Myosin light chain 6B (MYL6B) in Homo sapiens (entries 1 to 264 of 529)

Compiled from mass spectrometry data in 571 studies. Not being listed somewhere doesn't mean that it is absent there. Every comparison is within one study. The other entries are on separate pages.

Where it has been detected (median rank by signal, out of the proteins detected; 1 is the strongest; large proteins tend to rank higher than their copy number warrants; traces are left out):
• appendix | #10 of 2000 (1 study)
• seminal vesicle | #26 of 1800 (1 study)
• MFM223 and MDA-MB-231 cells | #63 of 6900 (1 study)
• head and neck squamous cell carcinoma tumor | #79 of 9200 (1 study)
• platelets | #60 of 3500 (3 studies, 18 to 2100)
• type 1 skeletal muscle fibers | #55 of 1900 (1 study)
• endometrium | #80 of 4000 (1 study)
• soleus muscle | #88 of 4700 (2 studies, 44 to 130)
• colorectal adenoma | #110 of 5200 (2 studies, 91 to 130)
• tonsil | #71 of 2200 (1 study)
• HFF-1 cells | #130 of 6000 (2 studies, 100 to 160)
• skeletal muscle myotubes | #100 of 3600 (1 study)
• placenta | #90 of 2500 (1 study)
• HFF-1 cells (Homo sapiens with Monkeypox virus) | #99 of 3000 (1 study)
• HMy2.C1R cells | #160 of 7700 (1 study)
• adrenal gland | #110 of 3600 (1 study)
• brain microvascular endothelial cells | #140 of 4500 (4 studies, 89 to 200)
• Huh7 xenograft tumor (Homo sapiens with Mus musculus) | #140 of 4400 (1 study)
• skeletal muscle | #100 of 2100 (17 studies, middle half 71 to 210)
• HT-29 cells | #220 of 9100 (3 studies, 210 to 300)
• astrocytes | #130 of 3200 (2 studies, 39 to 220)
• Caki-1 cells | #110 of 2200 (1 study)
• anus | #120 of 2600 (1 study)
• ovary | #170 of 3600 (2 studies, 100 to 240)
• iPSC-derived skeletal muscle cells | #97 of 1200 (1 study)
• neuroepithelial stem cells | #160 of 3200 (1 study)
• kidney tubules | #210 of 5000 (1 study)
• EA.hy926 cells | #280 of 7900 (2 studies, 270 to 300)
• trigeminal ganglion | #160 of 2300 (1 study)
• skeletal muscle fibers | #160 of 2200 (7 studies, 60 to 270)
• Merkel cell carcinoma xenograft tumor (Homo sapiens with Mus musculus) | #360 of 11000 (1 study)
• iPSC-derived astrocytes (Homo sapiens with JC polyomavirus) | #350 of 7600 (1 study)
• mobilized peripheral blood CD34+ cells | #380 of 8300 (1 study)
• lymphoma cell lines | #400 of 9100 (1 study)
• BT-474 cells | #330 of 6100 (3 studies, 140 to 3000)
• leukemic stem/progenitor cells | #380 of 7800 (1 study)
• pluripotent stem cells | #350 of 5600 (1 study)
• skeletal muscle organoids | #140 of 920 (1 study)
• SK-N-SH cells (Homo sapiens with West Nile virus) | #280 of 3200 (1 study)
• muscle-tendon tissue | #280 of 3000 (1 study)
• decidua | #240 of 1900 (1 study)
• A2780 cells | #470 of 7300 (3 studies, 470 to 2000)
• SK-N-SH cells (Homo sapiens with Japanese encephalitis virus) | #310 of 3200 (1 study)
• SK-N-SH cells | #340 of 3300 (1 study)
• medulla oblongata | #330 of 2900 (1 study)
• bone marrow mesenchymal stromal cells | #470 of 5800 (1 study)
• HFFF2 cells | #500 of 6700 (1 study)
• CD4+ T cells | #560 of 7700 (2 studies, 150 to 980)
• iPSC-derived dopaminergic neurons | #610 of 8800 (1 study)
• fibroblasts (Homo sapiens with Murine respirovirus) | #600 of 7300 (1 study)
• T-ALL cells | #600 of 7500 (1 study)
• HaCaT cells | #660 of 8400 (3 studies, 150 to 2100)
• dermal microvascular endothelial cells | #590 of 6700 (2 studies, 160 to 1000)
• gastric cancer cell lines | #640 of 7500 (1 study)
• testis | #590 of 5700 (1 study)
• lentoid bodies | #750 of 8700 (1 study)
• SiHa cells | #320 of 1400 (1 study)
• iPSC-derived cardiac cells | #700 of 6800 (1 study)
• blastocyst | #650 of 5800 (1 study)
• germinal vesicle oocytes | #670 of 6000 (1 study)
• 2-cell embryo | #680 of 6100 (1 study)
• ReN-derived astrocytes | #430 of 2300 (1 study)
• occipital cortex | #590 of 3800 (1 study)
• parietal cortex | #610 of 3700 (1 study)
• urinary bladder | #560 of 3100 (2 studies, 50 to 1100)
• induced neurons | #920 of 7600 (3 studies, 710 to 1900)
• heart | #700 of 4300 (2 studies, 430 to 970)
• left ventricle | #820 of 5500 (2 studies, 480 to 1200)
• thyroid | #510 of 2100 (2 studies, 220 to 810)
• neural progenitor cells | #910 of 6500 (4 studies, 220 to 3200)
• A-498 cells | #980 of 7400 (1 study)
• stem cell-derived cerebral organoids | #890 of 5600 (1 study)
• chorionic villi | #470 of 1500 (1 study)
• Ewing sarcoma cells | #1000 of 7300 (1 study)
• sperm | #700 of 3200 (6 studies, 440 to 2300)
• HFFF2 cells (Homo sapiens with Human betaherpesvirus 5) | #1100 of 6800 (1 study)
• type 2 skeletal muscle fibers | #560 of 1900 (1 study)
• differentiated neurons | #740 of 3200 (1 study)
• KCNR cells | #1200 of 8700 (1 study)
• Mast97 cells | #1300 of 8700 (1 study)
• MAST109 cells | #1300 of 8700 (1 study)
• Flp-In T-REx 293 cells | #1300 of 8300 (1 study)
• fibroblasts (Homo sapiens with human cytomegalovirus) | #1100 of 6600 (1 study)
• outer annulus fibrosus | #540 of 1500 (1 study)
• articular chondrocytes | #1200 of 7200 (1 study)
• kidney tubulointerstitium | #1100 of 6800 (1 study)
• iPSC-derived retinal pigment epithelium | #1300 of 7600 (1 study)
• induced pluripotent stem cells | #1300 of 7900 (10 studies, middle half 470 to 3400)
• synovial fibroblasts | #950 of 4100 (2 studies, 470 to 1400)
• dorsolateral prefrontal cortex | #800 of 2800 (1 study)
• C-33 A cells | #560 of 1400 (1 study)
• kidney organoids | #930 of 3800 (2 studies, 260 to 1600)
• HFFF-TERT fibroblasts | #1200 of 6900 (2 studies, 1200 to 1300)
• HFFF-TERT fibroblasts (Homo sapiens with Vaccinia virus) | #1300 of 6900 (2 studies, 1200 to 1300)
• temporal lobe | #940 of 3800 (1 study)
• HFFF-TERT fibroblasts (Homo sapiens with Human betaherpesvirus 5) | #1300 of 7000 (2 studies, 980 to 1600)
• prefrontal cortex | #1400 of 8500 (1 study)
• TEX cells | #1300 of 6800 (1 study)
• pancreatic β-like cell spheroids | #770 of 2400 (1 study)
• saliva | #520 of 1000 (1 study)
• neurons | #1300 of 5800 (1 study)
• double-positive cells | #1300 of 5800 (1 study)
• SK-N-BE(2) cells (Homo sapiens with Human alphaherpesvirus 3) | #1300 of 5600 (1 study)
• myotubes | #1000 of 3700 (2 studies, 14 to 2100)
• A549 cells | #1500 of 7700 (10 studies, middle half 730 to 3700)
• iPSC-derived neuronal cells | #1500 of 7600 (1 study)
• foreskin fibroblasts | #1600 of 9000 (1 study)
• OCI-Ly1 cells | #1600 of 7900 (1 study)
• embryonic stem cells | #1600 of 8100 (4 studies, 360 to 4600)
• telencephalic organoids | #1400 of 5900 (1 study)
• DAOY cells | #1400 of 5900 (2 studies, 670 to 2100)
• HEK293T cells | #1500 of 7000 (19 studies, middle half 580 to 3000)
• frontal cortex | #1300 of 5100 (2 studies, 1100 to 1600)
• RD cells | #1600 of 7700 (2 studies, 66 to 3200)
• iPS cells | #1600 of 7100 (2 studies, 270 to 2900)
• cerebellum | #1200 of 3600 (2 studies, 380 to 2000)
• MCF-7 cells | #1500 of 5500 (10 studies, middle half 610 to 4300)
• HFFF-TERT fibroblasts (Homo sapiens with human cytomegalovirus) | #1600 of 5800 (1 study)
• stem cell-derived islets | #1400 of 4700 (1 study)
• BeWo b30 cells | #1300 of 4000 (1 study)
• CaOV3 cells | #1500 of 5000 (1 study)
• TIG-3 cells | #1700 of 6700 (1 study)
• colorectal cancer organoids | #1700 of 6300 (2 studies, 300 to 3100)
• WM239A cells | #1800 of 7200 (1 study)
• Ewing sarcoma xenograft tumors (Homo sapiens with Mus musculus) | #1600 of 5600 (1 study)
• myospheres | #1100 of 2500 (1 study)
• KURAMOCHI cells | #1500 of 5100 (1 study)
• OVSAHO cells | #1500 of 5000 (1 study)
• ARPE-19 cells | #1800 of 6600 (2 studies, 50 to 3500)
• renal proximal tubular epithelial cells | #1900 of 7500 (1 study)
• SH-SY5Y cells | #1900 of 7500 (12 studies, middle half 1000 to 2600)
• HGEK-16 gingival keratinocytes (Homo sapiens with Aggregatibacter actinomycetemcomitans) | #1300 of 3300 (1 study)
• skull bone marrow | #1500 of 4300 (1 study)
• pelvis bone marrow | #1700 of 5500 (1 study)
• pancreatic duct-like organoids | #1600 of 5200 (2 studies, 620 to 2600)
• renal proximal tubular epithelial cells (Homo sapiens with BK polyomavirus) | #2000 of 7500 (1 study)
• SK-OV-3 cells | #1600 of 4900 (1 study)
• colon organoids | #2000 of 7500 (1 study)
• K029A cells | #1900 of 6600 (1 study)
• AC16 cells | #1900 of 6500 (2 studies, 68 to 3700)
• A549-hACE2 cells | #1900 of 6700 (1 study)
• glioblastoma cells | #2000 of 7200 (3 studies, 240 to 2400)
• A549-hACE2 cells (Homo sapiens with Severe acute respiratory syndrome coronavirus 2) | #2000 of 6700 (1 study)
• RC-K8 cells | #2100 of 7800 (1 study)
• HGEK-16 gingival keratinocytes (Homo sapiens with Aggregatibacter aphrophilus) | #1400 of 3300 (1 study)
• HUVEC | #2300 of 8500 (3 studies, 210 to 4000)
• hippocampus | #1600 of 4100 (4 studies, 500 to 2700)
• cerebral cortex | #1900 of 5600 (3 studies, 970 to 3500)
• giant cell tumor of bone cells | #2100 of 7000 (1 study)
• thyroid gland | #1600 of 4100 (2 studies, 890 to 2300)
• AMO-1 cells | #1800 of 5300 (1 study)
• U-87 MG cells | #2200 of 7900 (2 studies, 400 to 4100)
• urothelial cells | #2200 of 7500 (1 study)
• NB1 cells | #2300 of 8300 (2 studies, 380 to 4300)
• pancreatic tumor | #2300 of 8200 (2 studies, 790 to 3900)
• urothelial cells (Homo sapiens with BK polyomavirus) | #2200 of 7500 (1 study)
• K562 cells | #2200 of 7000 (12 studies, middle half 750 to 4000)
• HepG2 cells | #2200 of 7200 (13 studies, middle half 650 to 3300)
• PANC-1 cells | #2100 of 6200 (6 studies, 120 to 5100)
• motor cortex | #1500 of 3000 (1 study)
• D283 Med cells | #2600 of 9600 (1 study)
• SW620 cells | #2200 of 6800 (3 studies, 680 to 3700)
• iPSC-derived neural cells | #2400 of 8300 (1 study)
• diffuse intrinsic pontine glioma cells | #1400 of 2600 (1 study)
• colon | #1600 of 3500 (2 studies, 12 to 3200)
• HGEK-16 gingival keratinocytes | #1500 of 3100 (1 study)
• OVCAR-3 cells | #2500 of 8700 (2 studies, 200 to 4900)
• LPS141 cells | #2200 of 6600 (1 study)
• THP-1 macrophages (Homo sapiens with Vaccinia virus) | #2300 of 7200 (1 study)
• NCI-H2030 cells | #2200 of 6200 (1 study)
• iPSC-derived midbrain dopaminergic neurons | #2300 of 6800 (2 studies, 1200 to 3400)
• MEL202 R625G-DEG cells | #2500 of 7900 (1 study)
• meninges | #1600 of 3100 (1 study)
• HaCaT cells (Homo sapiens with Human alphaherpesvirus 1) | #2100 of 5800 (1 study)
• MV4-11 cells | #2600 of 8400 (2 studies, 170 to 5000)
• GAMG cells | #2300 of 7000 (2 studies, 410 to 4300)
• Jurkat cells | #2400 of 6800 (11 studies, middle half 1200 to 3700)
• HGEK-16 gingival keratinocytes (Homo sapiens with Aggregatibacter aphrophilus with Aggregatibacter actinomycetemcomitans) | #1600 of 3300 (1 study)
• VCaP cells | #2400 of 7100 (1 study)
• substantia nigra | #2000 of 4800 (3 studies, 460 to 2200)
• interventricular septum | #2100 of 5400 (1 study)
• iris | #1500 of 2800 (1 study)
• middle temporal gyrus | #1700 of 3200 (1 study)
• cartilage chondrocytes | #1700 of 3100 (1 study)
• SK-MEL-147 cells | #2700 of 8000 (1 study)
• prostate | #2100 of 4700 (2 studies, 34 to 4100)
• pluripotent stem cell-derived neurons | #1900 of 4100 (1 study)
• sensorimotor cortex | #1700 of 3200 (1 study)
• RKO cells | #2600 of 7000 (5 studies, 490 to 4600)
• LM2 cells | #2700 of 7400 (1 study)
• QBI-293 cells | #2600 of 7000 (1 study)
• SW1990 cells | #2600 of 7000 (1 study)
• fibroblasts | #2600 of 6800 (5 studies, 260 to 4300)
• ES-2 cells | #2200 of 4800 (1 study)
• peripheral blood mononuclear cells | #2600 of 6600 (1 study)
• anterior lens capsule | #2300 of 5500 (1 study)
• entorhinal cortex | #2200 of 4800 (1 study)
• MRC-5 cells | #2500 of 5900 (1 study)
• RD cells (Homo sapiens with Enterovirus A71) | #1600 of 2600 (1 study)
• mature monocyte-derived dendritic cells | #2000 of 3800 (1 study)
• EBC-1 cells | #2300 of 5000 (2 studies, 260 to 4300)
• embryoid bodies | #2300 of 4700 (1 study)
• cardiac fibroblasts | #2100 of 3900 (1 study)
• iPSC-derived microglia | #2700 of 6700 (2 studies, 1000 to 4400)
• teratoma | #1900 of 3400 (1 study)
• A375 cells | #2600 of 6100 (9 studies, middle half 1700 to 3900)
• medulloblastoma tumor | #3000 of 8300 (1 study)
• cortical organoids | #2300 of 4900 (4 studies, 200 to 2900)
• MEG-01 cells | #2900 of 7300 (2 studies, 600 to 5200)
• coronary artery smooth muscle cells | #2000 of 3600 (2 studies, 1700 to 2400)
• cancer cell lines | #2800 of 6900 (2 studies, 1600 to 4100)
• NIH:OVCAR-3 cells | #2400 of 4900 (1 study)
• SW480 cells | #3000 of 7900 (5 studies, 250 to 4000)
• MRC-5 cells (Homo sapiens with Simian adenovirus Y25 with Severe acute respiratory syndrome coronavirus 2) | #2600 of 5900 (1 study)
• Hep3B2.1-7 cells | #2800 of 6600 (1 study)
• pancreatic cancer cell lines | #2000 of 3500 (1 study)
• cerebral organoids | #2700 of 6100 (7 studies, 1700 to 4000)
• PC-3 cells | #3000 of 7500 (5 studies, 350 to 3800)
• iPSC-derived neurons | #3000 of 7500 (4 studies, 210 to 5700)
• HK-2 cells | #2400 of 4600 (2 studies, 1800 to 3000)
• premotor cortex | #2100 of 3700 (1 study)
• CA1 region of hippocampus | #2500 of 5300 (1 study)
• temporal cortex | #2600 of 5300 (1 study)
• RCC4 cells | #2800 of 6300 (1 study)
• 1BR3-hTERT cells | #3000 of 7400 (1 study)
• brain | #2500 of 5100 (3 studies, 520 to 3000)
• U2OS cells | #3100 of 7400 (9 studies, middle half 520 to 3400)
• MDA-MB-231 cells | #2900 of 6600 (11 studies, middle half 340 to 4300)
• dermal fibroblasts | #2800 of 6100 (4 studies, 540 to 3800)
• SK-N-BE(2) cells | #2900 of 6600 (2 studies, 1300 to 4500)
• medulloblastoma | #3200 of 7700 (2 studies, 3000 to 3300)
• midbrain organoids | #2900 of 6300 (1 study)
• prostate cancer cells | #3600 of 9600 (1 study)
• kidney | #2200 of 3600 (2 studies, 400 to 4000)
• SaOS-2 cells | #3100 of 7000 (1 study)
• osteoblasts | #3100 of 7100 (1 study)
• AC16 cells (Homo sapiens with Severe acute respiratory syndrome coronavirus 2) | #2400 of 4400 (1 study)
• MIA PaCa-2 cells | #2300 of 4000 (4 studies, 630 to 4400)
• neutrophils | #2300 of 3800 (2 studies, 1600 to 3000)
• differentiated neural progenitor cells | #2900 of 5900 (1 study)
• osteosarcoma cells | #3200 of 7100 (1 study)
• mammary xenograft tumor (Homo sapiens with Mus musculus) | #3400 of 8100 (1 study)
• SNU-423 cells | #3000 of 6600 (1 study)
• BT-549 cells | #3100 of 7000 (3 studies, 1000 to 4100)
• SUM159PT cells | #3200 of 7200 (1 study)
• melanoma | #3300 of 7300 (3 studies, 98 to 4100)
• TT cells | #3400 of 8100 (1 study)
• high-grade glioma | #2600 of 4600 (1 study)
• skin fibroblasts | #2900 of 5700 (3 studies, 2200 to 3100)
• cancer-associated fibroblasts | #3200 of 6700 (2 studies, 2800 to 3500)
• Panc 10.05 cells | #2900 of 5500 (1 study)
• LX-2 cells | #3300 of 7300 (2 studies, 3200 to 3500)
• SK-N-SH cells (Homo sapiens with Severe acute respiratory syndrome coronavirus 2) | #2600 of 4600 (1 study)
• BJ-5ta cells | #3100 of 6400 (1 study)
• iPSC-derived myoblasts | #3000 of 5700 (1 study)
• mesangial cells | #3200 of 6800 (1 study)
• MM.1S cells | #3400 of 7600 (2 studies, 2300 to 4600)
• choroid plexus organoids | #3100 of 6300 (1 study)
• HEK293 cells | #3300 of 7100 (28 studies, middle half 830 to 4500)
• myoblasts | #2300 of 3400 (1 study)
• IGROV1 cells | #2900 of 5200 (1 study)
• HEK293A cells | #2600 of 4400 (1 study)
• myoblasts (Homo sapiens with Zika virus) | #2300 of 3300 (1 study)
• endothelial colony forming cells | #3700 of 8300 (1 study)